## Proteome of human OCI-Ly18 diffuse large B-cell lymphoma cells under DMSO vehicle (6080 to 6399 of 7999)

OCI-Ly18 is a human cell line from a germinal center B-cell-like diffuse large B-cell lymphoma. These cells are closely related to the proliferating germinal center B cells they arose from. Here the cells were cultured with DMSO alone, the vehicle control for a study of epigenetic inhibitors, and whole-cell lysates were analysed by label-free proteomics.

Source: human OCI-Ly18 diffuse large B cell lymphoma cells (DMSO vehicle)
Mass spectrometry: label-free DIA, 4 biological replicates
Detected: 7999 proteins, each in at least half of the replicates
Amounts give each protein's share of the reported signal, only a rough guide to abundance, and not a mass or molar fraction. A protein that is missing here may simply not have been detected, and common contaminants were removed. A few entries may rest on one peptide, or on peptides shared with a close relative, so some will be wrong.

MROH1: 3.6 ppm; RBSN: 3.5 ppm; TCAF1: 3.5 ppm; EPC2: 3.5 ppm; PDCD2: 3.5 ppm; DYNC2LI1: 3.5 ppm; MTFR1L: 3.5 ppm; ING1: 3.5 ppm; HOOK1: 3.5 ppm; ASRGL1: 3.5 ppm; RASAL2: 3.5 ppm; TCEAL4/TCEAL2: 3.5 ppm; NR2C2: 3.5 ppm; POC5: 3.5 ppm; APPL2: 3.5 ppm; MYLK3: 3.5 ppm; PTPN12: 3.5 ppm; BCORL1: 3.5 ppm.
ULK3: 3.5 ppm; PPP6R2: 3.5 ppm; HEATR6: 3.5 ppm; CEP57: 3.5 ppm; FLVCR1: 3.5 ppm; IQCB1: 3.5 ppm; NHEJ1: 3.5 ppm; ZSCAN18: 3.5 ppm; ATP7A: 3.5 ppm; IRF9: 3.5 ppm; TTC9: 3.4 ppm; FKBPL: 3.4 ppm; LONP2: 3.4 ppm; NPAT: 3.4 ppm; SLC25A52/SLC25A51: 3.4 ppm; GLTP: 3.4 ppm; C2CD2L: 3.4 ppm; UBE2B: 3.4 ppm.
DONSON: 3.4 ppm; MUL1: 3.4 ppm; PPP3CC: 3.4 ppm; B3GLCT: 3.4 ppm; ARHGAP10: 3.4 ppm; ZNF330: 3.4 ppm; BRD9: 3.4 ppm; COMMD4: 3.4 ppm; DPH1: 3.4 ppm; XYLB: 3.4 ppm; TARS3: 3.4 ppm; FOXJ3: 3.4 ppm; TMEM65: 3.4 ppm; PCED1B: 3.4 ppm; ZFTRAF1: 3.4 ppm; ASTE1: 3.4 ppm; APH1B: 3.4 ppm; ITPRIP: 3.4 ppm.
COQ3: 3.4 ppm; KXD1: 3.4 ppm; TFDP3: 3.4 ppm; SLC19A2: 3.4 ppm; FARP1: 3.4 ppm; CLMN: 3.4 ppm; RRN3: 3.4 ppm; GALNT14: 3.4 ppm; EDEM3: 3.3 ppm; TEFM: 3.3 ppm; C9orf72: 3.3 ppm; ANKRD49: 3.3 ppm; DIAPH3: 3.3 ppm; ACAD10: 3.3 ppm; NFX1: 3.3 ppm; PLEKHO2: 3.3 ppm; VMP1: 3.3 ppm; ZMIZ2/ZMIZ1: 3.3 ppm.
SMPD2: 3.3 ppm; PWWP2A: 3.3 ppm; RETREG2: 3.3 ppm; ZDHHC9: 3.3 ppm; JAK3: 3.3 ppm; GPR180: 3.3 ppm; RPP25: 3.3 ppm; IBTK: 3.3 ppm; GUCD1: 3.3 ppm; AUH: 3.3 ppm; CCNL2: 3.3 ppm; HSP90AA5P: 3.3 ppm; NTAQ1: 3.3 ppm; ZNF444: 3.3 ppm; DGKQ: 3.3 ppm; RFXANK: 3.3 ppm; TUSC2: 3.3 ppm; GTF2A1: 3.2 ppm.
SGSM3: 3.2 ppm; MITD1: 3.2 ppm; CD84: 3.2 ppm; MTERF1: 3.2 ppm; GNPDA1/GNPDA2: 3.2 ppm; VCPKMT: 3.2 ppm; DENND4A: 3.2 ppm; KCNMA1: 3.2 ppm; GSE1: 3.2 ppm; FBXW9: 3.2 ppm; DNAJB14: 3.2 ppm; MCOLN2: 3.2 ppm; MAPK13: 3.2 ppm; KIF3A: 3.2 ppm; PMAIP1: 3.2 ppm; HABP4: 3.2 ppm; PXN: 3.2 ppm; MANBA: 3.2 ppm.
CFAP36: 3.2 ppm; TOR3A: 3.2 ppm; ZBTB44: 3.2 ppm; WBP4: 3.2 ppm; AKAP10: 3.2 ppm; HYCC2: 3.2 ppm; CMTM6: 3.2 ppm; SNAPC4: 3.2 ppm; RAB28: 3.2 ppm; PARP16: 3.2 ppm; SLC49A4: 3.2 ppm; CENPW: 3.2 ppm; PTTG1/PTTG2: 3.2 ppm; ARHGAP9: 3.2 ppm; TADA2B: 3.2 ppm; EPC1: 3.2 ppm; BMPR2: 3.1 ppm; SPINT1: 3.1 ppm.
ZNF432/ZNF33B/ZNF614/…: 3.1 ppm; TPCN1: 3.1 ppm; IQGAP3: 3.1 ppm; VGLL4: 3.1 ppm; CHFR: 3.1 ppm; LMAN2L: 3.1 ppm; IFT81: 3.1 ppm; TRAPPC10: 3.1 ppm; MDM1: 3.1 ppm; PHLDB2: 3.1 ppm; FAM20B: 3.1 ppm; NCR3LG1: 3.1 ppm; TREX1: 3.1 ppm; BIK: 3.1 ppm; TOX2: 3.1 ppm; DDHD1: 3.1 ppm; DNLZ: 3.1 ppm; EXD2: 3.1 ppm.
DYNLT3: 3.1 ppm; WRAP53: 3.1 ppm; TBC1D22B: 3.1 ppm; BOLA1: 3.1 ppm; LGALS1: 3.1 ppm; IGF2BP2: 3.1 ppm; THBS1: 3.1 ppm; PLA2G7: 3.1 ppm; KLF13: 3.1 ppm; CANT1: 3.1 ppm; TNFAIP8L2: 3.1 ppm; DDX11/DDX11L8: 3.1 ppm; OMA1: 3.1 ppm; RIPK3: 3.1 ppm; CYP2U1: 3.1 ppm; CEP128: 3.1 ppm; TMCO6: 3.1 ppm; EPB41L5: 3.1 ppm.
TBC1D25: 3.1 ppm; AMOTL1: 3.1 ppm; ANKLE1: 3.1 ppm; HAAO: 3.1 ppm; ECSIT: 3.1 ppm; SLC5A3: 3 ppm; MAPK7: 3 ppm; CCDC88B: 3 ppm; TANGO2: 3 ppm; PWWP3A: 3 ppm; SEC61G: 3 ppm; TBPL1: 3 ppm; PITPNM2: 3 ppm; KIF18A: 3 ppm; ARL6: 3 ppm; TMEM68: 3 ppm; KAT14: 3 ppm; RNF170: 3 ppm.
SLC26A2: 3 ppm; CTDNEP1: 3 ppm; PPM1K: 3 ppm; DSP: 3 ppm; DNAJB2: 3 ppm; LSM5: 3 ppm; DECR2: 3 ppm; PFDN5: 3 ppm; TSC22D2: 3 ppm; SLC9A6: 3 ppm; SERPINB8: 3 ppm; RELT: 3 ppm; PIAS1: 3 ppm; NUDT6: 3 ppm; B4GALT3: 3 ppm; MELTF: 3 ppm; DOLPP1: 3 ppm; TMPPE: 3 ppm.
MAP3K1: 2.9 ppm; DYRK2: 2.9 ppm; H6PD: 2.9 ppm; DNAJC30: 2.9 ppm; NDUFAF1: 2.9 ppm; VRK2: 2.9 ppm; SERPINF1: 2.9 ppm; PARD6A/PARD6B/PARD6G: 2.9 ppm; LACTB: 2.9 ppm; CNNM4: 2.9 ppm; CYBA: 2.9 ppm; ATRIP: 2.9 ppm; ANGEL2: 2.9 ppm; UBXN2B: 2.9 ppm; RELL1: 2.9 ppm; DHRS13: 2.9 ppm; SIK2: 2.9 ppm; TRIT1: 2.9 ppm.
NAGA: 2.9 ppm; APBB1: 2.9 ppm; MPV17L2: 2.9 ppm; DEGS1: 2.9 ppm; BSCL2: 2.9 ppm; DHX34: 2.9 ppm; SIRT7: 2.9 ppm; LIG4: 2.9 ppm; CLK3: 2.9 ppm; POU2AF1: 2.9 ppm; ZCCHC9: 2.9 ppm; MEF2C: 2.9 ppm; ZNF106: 2.9 ppm; GPRIN1: 2.8 ppm; RAB29: 2.8 ppm; CLCC1: 2.8 ppm; EVI5L: 2.8 ppm; CCDC28B: 2.8 ppm.
ARHGEF39: 2.8 ppm; HPCAL1: 2.8 ppm; ITGA3: 2.8 ppm; ANTXR1: 2.8 ppm; ATP2B4: 2.8 ppm; JADE1: 2.8 ppm; CLK1: 2.8 ppm; MTMR3: 2.8 ppm; SRD5A3: 2.8 ppm; PRKD2: 2.8 ppm; EEF1AKMT1: 2.8 ppm; MCRIP2: 2.8 ppm; TGFB1: 2.8 ppm; AP4B1: 2.8 ppm; RASSF1: 2.8 ppm; COLEC12: 2.8 ppm; IFIH1: 2.8 ppm; DGKH: 2.8 ppm.
SIMC1: 2.8 ppm; PLCXD1: 2.8 ppm; ALKBH3: 2.8 ppm; AP5S1: 2.8 ppm; CABLES2: 2.8 ppm; ATXN7L3B: 2.8 ppm; SEMA4B: 2.8 ppm; FIZ1: 2.8 ppm; RUBCNL: 2.8 ppm; ME3: 2.8 ppm; H2BC18/H2BC9: 2.8 ppm; GSTM4/GSTM5/GSTM1: 2.7 ppm; CXXC5: 2.7 ppm; SUPT7L: 2.7 ppm; R3HCC1: 2.7 ppm; NRDE2: 2.7 ppm; NUDT10: 2.7 ppm; IFT52: 2.7 ppm.
ZBTB21: 2.7 ppm; SCRN3: 2.7 ppm; CENPT: 2.7 ppm; TNRC6C: 2.7 ppm; PHAF1: 2.7 ppm; FOXN4: 2.7 ppm; POGLUT3: 2.7 ppm; CHST15: 2.7 ppm; TIMM9: 2.7 ppm; CSNK1G3: 2.7 ppm; NAAA: 2.7 ppm; PIGW: 2.7 ppm; RAB6C: 2.7 ppm; DPH7: 2.7 ppm; LIMK1: 2.7 ppm; KDM4B: 2.7 ppm; NKAPD1: 2.7 ppm; PHF20: 2.7 ppm.
PCGF1: 2.7 ppm; TRIQK: 2.7 ppm; TRAIP: 2.7 ppm; SLC39A1: 2.7 ppm; NRBF2: 2.7 ppm; MBTD1: 2.7 ppm; SPATA20: 2.7 ppm; S100A13: 2.7 ppm; TGIF1/TGIF2: 2.7 ppm; TCEAL1: 2.7 ppm; ZFYVE26: 2.7 ppm; CYBB: 2.7 ppm; GPATCH2: 2.7 ppm; ITPRID2: 2.7 ppm; PAIP2B: 2.7 ppm; SLC12A9: 2.7 ppm; TATDN2: 2.6 ppm; ORC1: 2.6 ppm.
RITA1: 2.6 ppm; IFT22: 2.6 ppm; GRK3: 2.6 ppm; REC8: 2.6 ppm; RPP14: 2.6 ppm; OSBPL2: 2.6 ppm; BNIP3: 2.6 ppm; MLXIP: 2.6 ppm; METTL21A: 2.6 ppm; TECPR1: 2.6 ppm; TMEM131: 2.6 ppm; TP63: 2.6 ppm; TMEM135: 2.6 ppm; CHKB: 2.6 ppm.